Protein content of the cytosolic fraction of wild-type human HEK293 cells [1-290 of 3485]

Wild-type human HEK293 cells were fractionated, and the cytosolic fraction was analysed by label-free mass spectrometry. It served as the untreated parental control in experiments with the proteasome inhibitor MG132 and with cells lacking the intermembrane-space chaperone Tim8b.

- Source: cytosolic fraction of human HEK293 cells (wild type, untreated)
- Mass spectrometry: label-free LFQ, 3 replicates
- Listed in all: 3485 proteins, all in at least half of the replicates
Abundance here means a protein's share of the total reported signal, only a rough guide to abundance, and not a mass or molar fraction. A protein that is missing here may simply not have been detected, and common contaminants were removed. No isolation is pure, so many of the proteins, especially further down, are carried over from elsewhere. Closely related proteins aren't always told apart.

rank	gene name	description	abundance (%)
1	HSP90AA1	Heat shock protein HSP 90-alpha	2.9
2	ENO1	Alpha-enolase	2.7
3	ACTG1	Actin, cytoplasmic 2	2.4
4	TUBA1B/TUBA4A	Tubulin alpha-1B chain	2
5	HSPA1B/HSPA1A	Heat shock 70 kDa protein 1B	1.9
6	TUBB4B	Tubulin beta-4B chain	1.8
7	CKB	Creatine kinase B-type	1.6
8	FASN	Fatty acid synthase	1.5
9	HSP90AB1	Heat shock protein HSP 90-beta	1.4
10	LDHB	L-lactate dehydrogenase B chain	1.3
11	EEF1A1/EEF1A1P5	Elongation factor 1-alpha 1	1.2
12	PKM	Pyruvate kinase PKM	1.2
13	GAPDH	Glyceraldehyde-3-phosphate dehydrogenase	1.1
14	HSPA8	Heat shock cognate 71 kDa protein	1.1
15	PPIA	Peptidyl-prolyl cis-trans isomerase A	1
16	EEF2	Elongation factor 2	0.88
17	PRDX1	Peroxiredoxin-1	0.81
18	LDHA	L-lactate dehydrogenase A chain	0.79
19	EIF4A1	Eukaryotic initiation factor 4A-I	0.68
20	TPI1	Triosephosphate isomerase	0.66
21	NME1	Nucleoside diphosphate kinase A	0.65
22	GPI	Glucose-6-phosphate isomerase	0.64
23	YWHAE	14-3-3 protein epsilon	0.64
24	NCL	Nucleolin	0.59
25	CLTC	Clathrin heavy chain 1	0.53
26	NPM1	Nucleophosmin	0.52
27	ACTN4	Alpha-actinin-4	0.51
28	ALDOA	Fructose-bisphosphate aldolase A	0.49
29	PGK1	Phosphoglycerate kinase 1	0.49
30	RAN	GTP-binding nuclear protein Ran	0.47
31	VIM	Vimentin	0.47
32	UBA1	Ubiquitin-like modifier-activating enzyme 1	0.44
33	TUBB	Tubulin beta chain	0.42
34	PPA1	Inorganic pyrophosphatase	0.42
35	PGAM1	Phosphoglycerate mutase 1	0.42
36	UCHL1	Ubiquitin carboxyl-terminal hydrolase isozyme L1	0.42
37	CCT8	T-complex protein 1 subunit theta	0.41
38	PFN1	Profilin-1	0.4
39	FKBP4	Peptidyl-prolyl cis-trans isomerase FKBP4	0.39
40	ACLY	ATP-citrate synthase	0.36
41	CCT5	T-complex protein 1 subunit epsilon	0.36
42	KPNB1	Importin subunit beta-1	0.35
43	EIF5A/EIF5AL1	Eukaryotic translation initiation factor 5A-1	0.35
44	CCT2	T-complex protein 1 subunit beta	0.34
45	RPS4X	Small ribosomal subunit protein eS4, X isoform	0.33
46	RPS3A	Small ribosomal subunit protein eS1	0.31
47	VCP	Transitional endoplasmic reticulum ATPase	0.31
48	RPS3	Small ribosomal subunit protein uS3	0.31
49	GDI2	Rab GDP dissociation inhibitor beta	0.3
50	NME2	Nucleoside diphosphate kinase B	0.3
51	RACK1	Small ribosomal subunit protein RACK1	0.3
52	PRDX6	Peroxiredoxin-6	0.3
53	IPO5	Importin-5	0.3
54	AHCY	Adenosylhomocysteinase	0.29
55	CSE1L	Exportin-2	0.29
56	PSMD11	26S proteasome non-ATPase regulatory subunit 11	0.29
57	HSPA4	Heat shock 70 kDa protein 4	0.29
58	EEF1G	Elongation factor 1-gamma	0.29
59	RPSA	Small ribosomal subunit protein uS2	0.28
60	GLO1	Lactoylglutathione lyase	0.28
61	RPS2	Small ribosomal subunit protein uS5	0.28
62	CCT3	T-complex protein 1 subunit gamma	0.27
63	CFL1	Cofilin-1	0.27
64	RANBP1	Ran-specific GTPase-activating protein	0.26
65	HSP90B1	Endoplasmin	0.26
66	CCT7	T-complex protein 1 subunit eta	0.25
67	PTGES3	Prostaglandin E synthase 3	0.25
68	GART	Trifunctional purine biosynthetic protein adenosine-3	0.24
69	PHGDH	D-3-phosphoglycerate dehydrogenase	0.24
70	SET/SETSIP	Protein SET	0.24
71	PPP2R1A	Serine/threonine-protein phosphatase 2A 65 kDa regulatory subunit A alpha isoform	0.24
72	CAND1	Cullin-associated NEDD8-dissociated protein 1	0.23
73	CCT6A	T-complex protein 1 subunit zeta	0.23
74	TCP1	T-complex protein 1 subunit alpha	0.23
75	RBBP7	Histone-binding protein RBBP7	0.23
76	PEBP1	Phosphatidylethanolamine-binding protein 1	0.22
77	TARS1	Threonine--tRNA ligase 1, cytoplasmic	0.22
78	STIP1	Stress-induced-phosphoprotein 1	0.22
79	PA2G4	Proliferation-associated protein 2G4	0.22
80	PCNA	Proliferating cell nuclear antigen	0.22
81	YWHAZ	14-3-3 protein zeta/delta	0.21
82	HINT1	Adenosine 5'-monophosphoramidase HINT1	0.21
83	RPS9	Small ribosomal subunit protein uS4	0.21
84	NAP1L1	Nucleosome assembly protein 1-like 1	0.21
85	PLS3	Plastin-3	0.21
86	CCT4	T-complex protein 1 subunit delta	0.2
87	PRDX2	Peroxiredoxin-2	0.2
88	PGD	6-phosphogluconate dehydrogenase, decarboxylating	0.2
89	RPS8	Small ribosomal subunit protein eS8	0.19
90	SSB	Lupus La protein	0.19
91	TBCA	Tubulin-specific chaperone A	0.19
92	RPS16	Small ribosomal subunit protein uS9	0.19
93	PRKDC	DNA-dependent protein kinase catalytic subunit	0.18
94	ATIC	Bifunctional purine biosynthesis protein ATIC	0.18
95	RPS7	Small ribosomal subunit protein eS7	0.18
96	RPS13	Small ribosomal subunit protein uS15	0.18
97	PARK7	Parkinson disease protein 7	0.18
98	SOD1	Superoxide dismutase [Cu-Zn]	0.18
99	RPL4	Large ribosomal subunit protein uL4	0.18
100	TAGLN2	Transgelin-2	0.17
101	CALM3/CALM2/CALM1	Calmodulin-3	0.17
102	PDIA3	Protein disulfide-isomerase A3	0.17
103	ASNS	Asparagine synthetase [glutamine-hydrolyzing]	0.17
104	LARS1	Leucine--tRNA ligase, cytoplasmic	0.17
105	EIF3B	Eukaryotic translation initiation factor 3 subunit B	0.17
106	EPPK1	Epiplakin	0.17
107	LTA4H	Leukotriene A-4 hydrolase	0.17
108	PSAT1	Phosphoserine aminotransferase	0.16
109	YARS1	Tyrosine--tRNA ligase, cytoplasmic	0.16
110	EPRS1	Bifunctional glutamate/proline--tRNA ligase	0.16
111	GANAB	Neutral alpha-glucosidase AB	0.16
112	HNRNPU	Heterogeneous nuclear ribonucleoprotein U	0.16
113	RPS11	Small ribosomal subunit protein uS17	0.16
114	EIF3A	Eukaryotic translation initiation factor 3 subunit A	0.16
115	PRMT1	Protein arginine N-methyltransferase 1	0.15
116	XRCC6	X-ray repair cross-complementing protein 6	0.15
117	ANXA5	Annexin A5	0.15
118	RPS15A	Small ribosomal subunit protein uS8	0.15
119	RPS19	Small ribosomal subunit protein eS19	0.15
120	CTPS1	CTP synthase 1	0.14
121	VARS1	Valine--tRNA ligase	0.14
122	NPEPPS	Puromycin-sensitive aminopeptidase	0.14
123	NASP	Nuclear autoantigenic sperm protein	0.14
124	TRIM28	Transcription intermediary factor 1-beta	0.14
125	HNRNPK	Heterogeneous nuclear ribonucleoprotein K	0.14
126	MYH9	Myosin-9	0.14
127	RPS18	Small ribosomal subunit protein uS13	0.14
128	TUBB2B	Tubulin beta-2B chain	0.13
129	KPNA2	Importin subunit alpha-1	0.13
130	PABPC4	Polyadenylate-binding protein 4	0.13
131	TXN	Thioredoxin	0.13
132	RPL7A	Large ribosomal subunit protein eL8	0.13
133	ARHGDIA	Rho GDP-dissociation inhibitor 1	0.13
134	XPO1	Exportin-1	0.13
135	UBA2	SUMO-activating enzyme subunit 2	0.13
136	PDCD5	Programmed cell death protein 5	0.13
137	HMGCS1	Hydroxymethylglutaryl-CoA synthase, cytoplasmic	0.13
138	PFAS	Phosphoribosylformylglycinamidine synthase	0.13
139	VCL	Vinculin	0.13
140	DDB1	DNA damage-binding protein 1	0.13
141	TKT	Transketolase	0.13
142	RPS14	Small ribosomal subunit protein uS11	0.13
143	XRCC5	X-ray repair cross-complementing protein 5	0.13
144	IMPDH2	Inosine-5'-monophosphate dehydrogenase 2	0.13
145	RPS12	Small ribosomal subunit protein eS12	0.13
146	AKR1B1	Aldo-keto reductase family 1 member B1	0.13
147	ARF1	ADP-ribosylation factor 1	0.13
148	MIF	Macrophage migration inhibitory factor	0.13
149	RPL6	Large ribosomal subunit protein eL6	0.12
150	NUDC	Nuclear migration protein nudC	0.12
151	HSPH1	Heat shock protein 105 kDa	0.12
152	HPRT1	Hypoxanthine-guanine phosphoribosyltransferase	0.12
153	PNP	Purine nucleoside phosphorylase	0.12
154	DDX3X/DDX3Y	ATP-dependent RNA helicase DDX3X	0.12
155	RPS6	Small ribosomal subunit protein eS6	0.12
156	CALR	Calreticulin	0.12
157	SAE1	SUMO-activating enzyme subunit 1	0.12
158	COPA	Coatomer subunit alpha	0.12
159	EEF1B2	Elongation factor 1-beta	0.12
160	ESD	S-formylglutathione hydrolase	0.12
161	HSPA5	Endoplasmic reticulum chaperone BiP	0.12
162	STMN1	Stathmin	0.12
163	ST13/ST13P5	Hsc70-interacting protein	0.12
164	PABPC1	Polyadenylate-binding protein 1	0.12
165	RPL7	Large ribosomal subunit protein uL30	0.11
166	RUVBL2	RuvB-like 2	0.11
167	P4HB	Protein disulfide-isomerase	0.11
168	RUVBL1	RuvB-like 1	0.11
169	RPS20	Small ribosomal subunit protein uS10	0.11
170	HUWE1	E3 ubiquitin-protein ligase HUWE1	0.11
171	APRT	Adenine phosphoribosyltransferase	0.1
172	RPL3	Large ribosomal subunit protein uL3	0.1
173	FSCN1	Fascin	0.1
174	SUB1	Activated RNA polymerase II transcriptional coactivator p15	0.1
175	FLNA	Filamin-A	0.1
176	LCP1	Plastin-2	0.1
177	IPO7	Importin-7	0.099
178	EIF3C/EIF3CL	Eukaryotic translation initiation factor 3 subunit C	0.099
179	IARS1	Isoleucine--tRNA ligase, cytoplasmic	0.099
180	ANXA6	Annexin A6	0.099
181	RPS10/RPS10P5	Small ribosomal subunit protein eS10	0.098
182	PRPF8	Pre-mRNA-processing-splicing factor 8	0.098
183	SUPT16H	FACT complex subunit SPT16	0.097
184	RPLP2	Large ribosomal subunit protein P2	0.097
185	CAD	Multifunctional protein CAD	0.096
186	PFKP	ATP-dependent 6-phosphofructokinase, platelet type	0.096
187	OLA1	Obg-like ATPase 1	0.095
188	MAT2A	S-adenosylmethionine synthase isoform type-2	0.095
189	DDX39B	Spliceosome RNA helicase DDX39B	0.094
190	SYNCRIP	Heterogeneous nuclear ribonucleoprotein Q	0.093
191	RPL5	Large ribosomal subunit protein uL18	0.092
192	RPL27	Large ribosomal subunit protein eL27	0.092
193	HSP90AB2P	Putative heat shock protein HSP 90-beta 2	0.092
194	TALDO1	Transaldolase	0.092
195	GLRX3	Glutaredoxin-3	0.091
196	CACYBP	Calcyclin-binding protein	0.091
197	RPS5	Small ribosomal subunit protein uS7	0.091
198	PSMD2	26S proteasome non-ATPase regulatory subunit 2	0.091
199	PSMD1	26S proteasome non-ATPase regulatory subunit 1	0.091
200	MTHFD1	C-1-tetrahydrofolate synthase, cytoplasmic	0.09
201	SSRP1	FACT complex subunit SSRP1	0.09
202	NACA	Nascent polypeptide-associated complex subunit alpha	0.089
203	RPL13	Large ribosomal subunit protein eL13	0.089
204	TPT1	Translationally-controlled tumor protein	0.089
205	EIF4G1	Eukaryotic translation initiation factor 4 gamma 1	0.089
206	TNPO1	Transportin-1	0.088
207	CLIC1	Chloride intracellular channel protein 1	0.088
208	STRAP	Serine-threonine kinase receptor-associated protein	0.088
209	RPL17	Large ribosomal subunit protein uL22	0.088
210	PSMA7	Proteasome subunit alpha type-7	0.087
211	ANP32B	Acidic leucine-rich nuclear phosphoprotein 32 family member B	0.087
212	GSTO1	Glutathione S-transferase omega-1	0.087
213	NSUN2	RNA cytosine C(5)-methyltransferase NSUN2	0.087
214	IPO8	Importin-8	0.087
215	AARS1	Alanine--tRNA ligase, cytoplasmic	0.087
216	SRM	Spermidine synthase	0.087
217	RPS17	Small ribosomal subunit protein eS17	0.087
218	PSMA1	Proteasome subunit alpha type-1	0.087
219	EIF3I	Eukaryotic translation initiation factor 3 subunit I	0.086
220	RARS1	Arginine--tRNA ligase, cytoplasmic	0.086
221	XPO5	Exportin-5	0.086
222	PPP2CA	Serine/threonine-protein phosphatase 2A catalytic subunit alpha isoform	0.086
223	G3BP1	Ras GTPase-activating protein-binding protein 1	0.085
224	GSPT1	Eukaryotic peptide chain release factor GTP-binding subunit ERF3A	0.085
225	RPLP0/RPLP0P6	Large ribosomal subunit protein uL10	0.085
226	EIF3L	Eukaryotic translation initiation factor 3 subunit L	0.084
227	NAA15	N-alpha-acetyltransferase 15, NatA auxiliary subunit	0.084
228	EFTUD2	116 kDa U5 small nuclear ribonucleoprotein component	0.083
229	ANP32A	Acidic leucine-rich nuclear phosphoprotein 32 family member A	0.083
230	RPS25	Small ribosomal subunit protein eS25	0.083
231	DDT/DDTL	D-dopachrome decarboxylase	0.083
232	MARS1	Methionine--tRNA ligase, cytoplasmic	0.082
233	MCM7	DNA replication licensing factor MCM7	0.082
234	GCN1	Stalled ribosome sensor GCN1	0.082
235	MCM4	DNA replication licensing factor MCM4	0.081
236	PSMC4	26S proteasome regulatory subunit 6B	0.081
237	CAP1	Adenylyl cyclase-associated protein 1	0.081
238	CBR1	Carbonyl reductase [NADPH] 1	0.081
239	YWHAQ	14-3-3 protein theta	0.08
240	DHX9	ATP-dependent RNA helicase A	0.08
241	RPS27A/UBA52/UBB/…	Ubiquitin-ribosomal protein eS31 fusion protein	0.079
242	RPL10A	Large ribosomal subunit protein uL1	0.079
243	USP9X	Ubiquitin carboxyl-terminal hydrolase 9X	0.079
244	FLNB	Filamin-B	0.079
245	RPL23A	Large ribosomal subunit protein uL23	0.078
246	MDH1	Malate dehydrogenase, cytoplasmic	0.078
247	PCBP2	Poly(rC)-binding protein 2	0.078
248	RPS24	Small ribosomal subunit protein eS24	0.077
249	HNRNPF	Heterogeneous nuclear ribonucleoprotein F	0.077
250	KRT8	Keratin, type II cytoskeletal 8	0.077
251	MTPN	Myotrophin	0.076
252	TPM4	Tropomyosin alpha-4 chain	0.076
253	ACOT7	Cytosolic acyl coenzyme A thioester hydrolase	0.075
254	RANGAP1	Ran GTPase-activating protein 1	0.075
255	DARS1	Aspartate--tRNA ligase, cytoplasmic	0.075
256	SNRNP200	U5 small nuclear ribonucleoprotein 200 kDa helicase	0.075
257	COPB1	Coatomer subunit beta	0.075
258	GARS1	Glycine--tRNA ligase	0.074
259	EEF1D	Elongation factor 1-delta	0.074
260	RRM1	Ribonucleoside-diphosphate reductase large subunit	0.073
261	EIF3E	Eukaryotic translation initiation factor 3 subunit E	0.073
262	FKBP1A	Peptidyl-prolyl cis-trans isomerase FKBP1A	0.073
263	SND1	Staphylococcal nuclease domain-containing protein 1	0.072
264	DHX15	ATP-dependent RNA helicase DHX15	0.072
265	WARS1	Tryptophan--tRNA ligase, cytoplasmic	0.072
266	PSMA5	Proteasome subunit alpha type-5	0.072
267	RPS21	Small ribosomal subunit protein eS21	0.071
268	SERBP1	SERPINE1 mRNA-binding protein 1	0.071
269	HDGF	Hepatoma-derived growth factor	0.071
270	RHOA	Transforming protein RhoA	0.069
271	TTLL12	Tubulin--tyrosine ligase-like protein 12	0.069
272	YWHAB	14-3-3 protein beta/alpha	0.069
273	MCM2	DNA replication licensing factor MCM2	0.068
274	MCM6	DNA replication licensing factor MCM6	0.068
275	HMGB1	High mobility group protein B1	0.068
276	RPS15	Small ribosomal subunit protein uS19	0.067
277	PSMD3	26S proteasome non-ATPase regulatory subunit 3	0.067
278	USP5	Ubiquitin carboxyl-terminal hydrolase 5	0.067
279	GSR	Glutathione reductase, mitochondrial	0.067
280	FABP5	Fatty acid-binding protein 5	0.067
281	BTF3	Transcription factor BTF3	0.066
282	EIF3G	Eukaryotic translation initiation factor 3 subunit G	0.066
283	PPP2R2A	Serine/threonine-protein phosphatase 2A 55 kDa regulatory subunit B alpha isoform	0.066
284	PRMT5	Protein arginine N-methyltransferase 5	0.066
285	IPO4	Importin-4	0.065
286	PSMC5	26S proteasome regulatory subunit 8	0.065
287	PRPS1	Ribose-phosphate pyrophosphokinase 1	0.065
288	GMPS	GMP synthase [glutamine-hydrolyzing]	0.065
289	CDK1	Cyclin-dependent kinase 1	0.064
290	SRSF1	Serine/arginine-rich splicing factor 1	0.064

The most abundant proteins are classic cytosolic ones: HSP90, glycolytic enzymes (ENO1, PKM, GAPDH, LDHA/B), actin, tubulin and translation factors. CKB and UCHL1 rank high, consistent with the neuronal-like expression features known for HEK293 cells.